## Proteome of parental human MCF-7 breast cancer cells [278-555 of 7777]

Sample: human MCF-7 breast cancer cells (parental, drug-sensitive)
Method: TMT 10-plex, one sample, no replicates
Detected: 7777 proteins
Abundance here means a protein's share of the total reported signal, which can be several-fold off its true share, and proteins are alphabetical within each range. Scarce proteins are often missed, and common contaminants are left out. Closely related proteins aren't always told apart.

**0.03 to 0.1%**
A0A096LPI6 – Utp12 domain-containing protein
A0A590UK80 – Lethal(3)malignant brain tumor-like protein 1
ACAD9 – Complex I assembly factor ACAD9, mitochondrial
ACIN1 – Apoptotic chromatin condensation inducer in the nucleus
ACLY – ATP-citrate synthase
ACTR3 – Actin-related protein 3
ADNP – Activity-dependent neuroprotector homeobox protein
AFG3L2 – Mitochondrial inner membrane m-AAA protease component AFG3L2
AK2 – Adenylate kinase 2, mitochondrial
AK3 – GTP:AMP phosphotransferase AK3, mitochondrial
ALDH7A1 – Alpha-aminoadipic semialdehyde dehydrogenase
ALYREF – THO complex subunit 4
ANP32A – Acidic leucine-rich nuclear phosphoprotein 32 family member A
ANXA1 – Annexin A1
ANXA4 – Annexin A4
ANXA6 – Annexin A6
ANXA7 – Annexin A7
AP1B1 – AP-1 complex subunit beta-1
AP2A1 – AP-2 complex subunit alpha-1
APMAP – Adipocyte plasma membrane-associated protein
ASS1 – Argininosuccinate synthase
ATAD2 – ATPase family AAA domain-containing protein 2
ATAD3A – ATPase family AAA domain-containing protein 3A
ATIC – Bifunctional purine biosynthesis protein ATIC
ATP2B1 – Plasma membrane calcium-transporting ATPase 1
ATP5F1C – ATP synthase F(1) complex subunit gamma, mitochondrial
ATP5PO – ATP synthase peripheral stalk subunit OSCP, mitochondrial
BANF1 – Barrier-to-autointegration factor
BASP1 – Brain acid soluble protein 1
BCLAF1 – Bcl-2-associated transcription factor 1
BPTF – Nucleosome-remodeling factor subunit BPTF
BZW2 – eIF5-mimic protein 1
CACYBP – Calcyclin-binding protein
CAD – Multifunctional protein CAD
CAND1 – Cullin-associated NEDD8-dissociated protein 1
CAPN1 – Calpain-1 catalytic subunit
CAPZB – F-actin-capping protein subunit beta
CBX5 – Chromobox protein homolog 5
CCT4 – T-complex protein 1 subunit delta
CCT6A – T-complex protein 1 subunit zeta
CDC37 – Hsp90 co-chaperone Cdc37
CDC5L – Cell division cycle 5-like protein
CHCHD3 – MICOS complex subunit MIC19
CKAP5 – Cytoskeleton-associated protein 5
CNOT1 – CCR4-NOT transcription complex subunit 1
COPA – Coatomer subunit alpha
COPB2 – Coatomer subunit beta'
COX5A – Cytochrome c oxidase subunit 5A, mitochondrial
CPT1A – Carnitine O-palmitoyltransferase 1, liver isoform
CRABP2 – Cellular retinoic acid-binding protein 2
CSDE1 – Cold shock domain-containing protein E1
CSE1L – Exportin-2
CUX1 – Homeobox protein cut-like 1
CYC1 – Cytochrome c1, heme protein, mitochondrial
DARS1 – Aspartate--tRNA ligase, cytoplasmic
DARS2 – Aspartate--tRNA ligase, mitochondrial
DDOST – Dolichyl-diphosphooligosaccharide--protein glycosyltransferase 48 kDa subunit
DDX1 – ATP-dependent RNA helicase DDX1
DDX17 – RNA helicase
DDX18 – ATP-dependent RNA helicase DDX18
DECR1 – 2,4-dienoyl-CoA reductase [(3E)-enoyl-CoA-producing], mitochondrial
DHX30 – ATP-dependent RNA helicase DHX30
DIAPH1 – Protein diaphanous homolog 1
DLAT – Acetyltransferase component of pyruvate dehydrogenase complex
DLST – Dihydrolipoyllysine-residue succinyltransferase component of 2-oxoglutarate dehydrogenase complex, mitochondrial
DNMT1 – DNA (cytosine-5)-methyltransferase 1
EBNA1BP2 – Probable rRNA-processing protein EBP2
ECH1 – Delta(3,5)-Delta(2,4)-dienoyl-CoA isomerase, mitochondrial
EEA1 – Early endosome antigen 1
EEF1B2 – Elongation factor 1-beta
EEF1D – Elongation factor 1-delta
EEF1G – Elongation factor 1-gamma
EIF3B – Eukaryotic translation initiation factor 3 subunit B
EIF3C – Eukaryotic translation initiation factor 3 subunit C
EIF5B – Eukaryotic translation initiation factor 5B
ELAVL1 – ELAV-like protein 1
EPCAM – Epithelial cell adhesion molecule
ERMP1 – Endoplasmic reticulum metallopeptidase 1
FBP1 – Fructose-1,6-bisphosphatase 1
FUBP3 – Far upstream element-binding protein 3
FUS – RNA-binding protein FUS
GEMIN5 – Gem-associated protein 5
GFM1 – Elongation factor G, mitochondrial
GLB1 – Beta-galactosidase
GLG1 – Golgi apparatus protein 1
GLUD1 – Glutamate dehydrogenase 1, mitochondrial
GMPS – GMP synthase [glutamine-hydrolyzing]
GNA13 – Guanine nucleotide-binding protein subunit alpha-13
GNB1 – Guanine nucleotide-binding protein G(I)/G(S)/G(T) subunit beta-1
GOLGA2 – Golgin subfamily A member 2
GOLGA4 – Golgin subfamily A member 4
GTF3C1 – General transcription factor 3C polypeptide 1
GTPBP4 – GTP-binding protein 4
H2BC21 – Histone H2B type 2-E
H3-7 – Histone H3-7
H3BNC9 – 40S ribosomal protein S17
HADH – Hydroxyacyl-coenzyme A dehydrogenase, mitochondrial
HCFC1 – Host cell factor 1
HDGF – Hepatoma-derived growth factor
HEATR1 – HEAT repeat-containing protein 1
HEXB – Beta-hexosaminidase subunit beta
HMGN1 – Non-histone chromosomal protein HMG-14
HMGN2 – Non-histone chromosomal protein HMG-17
HMOX2 – Heme oxygenase (biliverdin-producing)
HNRNPA0 – Heterogeneous nuclear ribonucleoprotein A0
HNRNPAB – Heterogeneous nuclear ribonucleoprotein A/B
HNRNPDL – Heterogeneous nuclear ribonucleoprotein D-like
HNRNPF – Heterogeneous nuclear ribonucleoprotein F
HNRNPH2 – Heterogeneous nuclear ribonucleoprotein H2
HNRNPH3 – Heterogeneous nuclear ribonucleoprotein H3
HTATSF1 – 17S U2 SnRNP complex component HTATSF1
HUWE1 – E3 ubiquitin-protein ligase HUWE1
IARS1 – Isoleucine--tRNA ligase, cytoplasmic
IARS2 – Isoleucine--tRNA ligase, mitochondrial
IMPDH2 – Inosine-5'-monophosphate dehydrogenase 2
ITPR3 – Inositol 1,4,5-trisphosphate-gated calcium channel ITPR3
KARS1 – Lysine--tRNA ligase
KIF23 – Kinesin-like protein
KIF5B – Kinesin-1 heavy chain
KPNA2 – Importin subunit alpha-1
LAP3 – Cytosol aminopeptidase
LARS1 – Leucyl-tRNA synthetase
LDHA – L-lactate dehydrogenase A chain
LETM1 – Mitochondrial proton/calcium exchanger protein
LMAN2 – Vesicular integral-membrane protein VIP36
LRPAP1 – Alpha-2-macroglobulin receptor-associated protein
MACROH2A1 – Core histone macro-H2A.1
MCCC2 – Methylcrotonoyl-CoA carboxylase beta chain, mitochondrial
MCM5 – DNA replication licensing factor MCM5
MCM7 – DNA replication licensing factor MCM7
MDN1 – Midasin
MTA2 – Metastasis-associated protein MTA2
MTDH – Protein LYRIC
MTHFD1L – Formyltetrahydrofolate synthetase
MTREX – Exosome RNA helicase MTR4
MYH10 – Myosin-10
MYH14 – Myosin-14
MYO1B – Unconventional myosin-Ib
MYO1C – Unconventional myosin-Ic
MYO6 – Unconventional myosin-6
NAT10 – RNA cytidine acetyltransferase
NCAM2 – Neural cell adhesion molecule 2
NDUFS1 – NADH-ubiquinone oxidoreductase 75 kDa subunit, mitochondrial
NDUFV1 – NADH dehydrogenase [ubiquinone] flavoprotein 1, mitochondrial
NNT – NAD(P) transhydrogenase, mitochondrial
NOMO3 – Nodal modulator 3
NOP2 – 28S rRNA (cytosine(4447)-C(5))-methyltransferase
NOP58 – Nucleolar protein 58
NPEPPS – Aminopeptidase
NQO1 – NAD(P)H dehydrogenase [quinone] 1
NUDC – Nuclear migration protein nudC
NUP153 – Nuclear pore complex protein Nup153
NUP205 – Nuclear pore complex protein Nup205
NUP93 – Nuclear pore complex protein Nup93
OAT – Ornithine aminotransferase, mitochondrial
PAICS – Bifunctional phosphoribosylaminoimidazole carboxylase/phosphoribosylaminoimidazole succinocarboxamide synthetase
PARK7 – Parkinson disease protein 7
PC – Pyruvate carboxylase, mitochondrial
PCBP2 – Poly(rC)-binding protein 2
PCK2 – Phosphoenolpyruvate carboxykinase [GTP], mitochondrial
PCNA – Proliferating cell nuclear antigen
PDCD6IP – Programmed cell death 6-interacting protein
PDHB – Pyruvate dehydrogenase E1 component subunit beta, mitochondrial
PDS5A – Sister chromatid cohesion protein PDS5 homolog A
PGAM1 – Phosphoglycerate mutase 1
PGD – 6-phosphogluconate dehydrogenase, decarboxylating
PHIP – PH-interacting protein
PLOD3 – Multifunctional procollagen lysine hydroxylase and glycosyltransferase LH3
PNN – Pinin
POLR2A – DNA-directed RNA polymerase II subunit RPB1
PPA2 – Inorganic pyrophosphatase 2, mitochondrial
PPM1G – Protein phosphatase 1G
PPP2R1A – Serine/threonine-protein phosphatase 2A 65 kDa regulatory subunit A alpha isoform
PRDX2 – Peroxiredoxin-2
PRDX6 – Peroxiredoxin-6
PRMT1 – Protein arginine N-methyltransferase 1
PRPF19 – Pre-mRNA-processing factor 19
PRPF40A – Pre-mRNA-processing factor 40 homolog A
PRXL2A – Peroxiredoxin-like 2A
PSIP1 – PC4 and SFRS1-interacting protein
PSMC1 – 26S proteasome regulatory subunit 4
PSMC2 – 26S proteasome regulatory subunit 7
PSMC3 – 26S proteasome regulatory subunit 6A
PSMC5 – 26S proteasome regulatory subunit 8
PSMD1 – 26S proteasome non-ATPase regulatory subunit 1
PSMD2 – 26S proteasome non-ATPase regulatory subunit 2
PSMD3 – 26S proteasome non-ATPase regulatory subunit 3
PSME1 – Proteasome activator complex subunit 1
PSPC1 – Paraspeckle component 1
PTBP1 – Polypyrimidine tract-binding protein 1
PTPN1 – Tyrosine-protein phosphatase non-receptor type 1
PUF60 – 60 kDa poly(U)-binding-splicing factor
RAB11B – Ras-related protein Rab-11B
RAD50 – DNA repair protein RAD50
RALY – RNA-binding protein Raly
RAN – GTP-binding nuclear protein Ran
RARS1 – Arginine--tRNA ligase, cytoplasmic
RBM25 – RNA-binding protein 25
RBM28 – RNA-binding protein 28
RCC1 – Regulator of chromosome condensation
REEP5 – Receptor expression-enhancing protein 5
RIF1 – Telomere-associated protein RIF1
RPL10 – Large ribosomal subunit protein uL16
RPL10A – Large ribosomal subunit protein uL1
RPL12 – Large ribosomal subunit protein uL11
RPL13 – Large ribosomal subunit protein eL13
RPL13A – Large ribosomal subunit protein uL13
RPL17 – 60S ribosomal protein L17
RPL23 – Large ribosomal subunit protein uL14
RPL24 – Large ribosomal subunit protein eL24
RPL27 – Large ribosomal subunit protein eL27
RPL30 – Large ribosomal subunit protein eL30
RPL34 – Large ribosomal subunit protein eL34
RPN2 – Dolichyl-diphosphooligosaccharide--protein glycosyltransferase subunit 2
RPS10 – Small ribosomal subunit protein eS10
RPS16 – Small ribosomal subunit protein uS9
RPS18 – Small ribosomal subunit protein uS13
RPS9 – Small ribosomal subunit protein uS4
RRP1 – Ribosomal RNA processing protein 1 homolog A
RRP12 – RRP12-like protein
RTCB – RNA-splicing ligase RtcB homolog
RUVBL1 – RuvB-like 1
S100A11 – Protein S100-A11
SAFB – Scaffold attachment factor B1
SART1 – U4/U6.U5 tri-snRNP-associated protein 1
SCP2 – Sterol carrier protein 2
SEPTIN9 – Septin-9
SERBP1 – SERPINE1 mRNA-binding protein 1
SERPINH1 – Serpin H1
SET – Protein SET
SF3A1 – Splicing factor 3A subunit 1
SF3A3 – Splicing factor 3A subunit 3
SFXN1 – Sideroflexin-1
SLC25A13 – Electrogenic aspartate/glutamate antiporter SLC25A13, mitochondrial
SLC25A24 – Mitochondrial adenyl nucleotide antiporter SLC25A24
SMARCA4 – SWI/SNF-related matrix-associated actin-dependent regulator of chromatin subfamily A member 4
SMARCC2 – SWI/SNF complex subunit SMARCC2
SNRNP70 – U1 small nuclear ribonucleoprotein 70 kDa
SNRPA – U1 small nuclear ribonucleoprotein A
SNRPD2 – Small nuclear ribonucleoprotein Sm D2
SON – Protein SON
SRRM2 – Serine/arginine repetitive matrix protein 2
SRSF9 – Serine/arginine-rich splicing factor 9
SSB – Lupus La protein
SSBP1 – Single-stranded DNA-binding protein, mitochondrial
SSRP1 – FACT complex subunit SSRP1
STAT1 – Signal transducer and activator of transcription 1-alpha/beta
STOML2 – Stomatin-like protein 2, mitochondrial
SUCLG2 – Succinate--CoA ligase [GDP-forming] subunit beta, mitochondrial
SUPT6H – Transcription elongation factor SPT6
TAF15 – TATA-binding protein-associated factor 2N
TALDO1 – Transaldolase
TARS1 – Threonine--tRNA ligase 1, cytoplasmic
TCP1 – T-complex protein 1 subunit alpha
TMED10 – Transmembrane emp24 domain-containing protein 10
TOR1AIP1 – Torsin-1A-interacting protein 1
TPM3 – Tropomyosin alpha-3 chain
TRRAP – Transformation/transcription domain-associated protein
TSFM – Elongation factor Ts, mitochondrial
TUBB – Tubulin beta chain
TXNDC5 – Thioredoxin domain-containing protein 5
U2AF2 – Splicing factor U2AF 65 kDa subunit
U2SURP – U2 snRNP-associated SURP motif-containing protein
UBR4 – E3 ubiquitin-protein ligase UBR4
UBTF – Nucleolar transcription factor 1
UFL1 – E3 UFM1-protein ligase 1
UGDH – UDP-glucose 6-dehydrogenase
UPF1 – Regulator of nonsense transcripts 1
UQCRB – Cytochrome b-c1 complex subunit 7
UQCRC2 – Cytochrome b-c1 complex subunit 2, mitochondrial
USP7 – Ubiquitin carboxyl-terminal hydrolase 7
UTP20 – Small subunit processome component 20 homolog
VAPB – Vesicle-associated membrane protein-associated protein B/C
XPO1 – Exportin-1
YBX1 – Y-box-binding protein 1
YLPM1 – YLP motif-containing protein 1
YME1L1 – ATP-dependent zinc metalloprotease YME1L1
ZNF638 – Zinc finger protein 638